== B2RDI5 – cDNA, FLJ96627, highly similar to Homo sapiens calpain 1, (mu/I) large subunit (CAPN1), mRNA in Homo sapiens ==

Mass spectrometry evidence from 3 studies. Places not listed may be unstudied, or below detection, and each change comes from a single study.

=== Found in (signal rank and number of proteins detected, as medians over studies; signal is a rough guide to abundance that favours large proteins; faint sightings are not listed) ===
  coronary artery smooth muscle cells — no. 300 of 4000 (1 study)
  liver microtissues — no. 440 of 1300 (1 study)

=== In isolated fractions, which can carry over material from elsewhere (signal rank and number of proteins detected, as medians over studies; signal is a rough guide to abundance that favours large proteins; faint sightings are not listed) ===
  RPE-1 cells, cell-derived extracellular matrix — no. 360 of 1200 (1 study)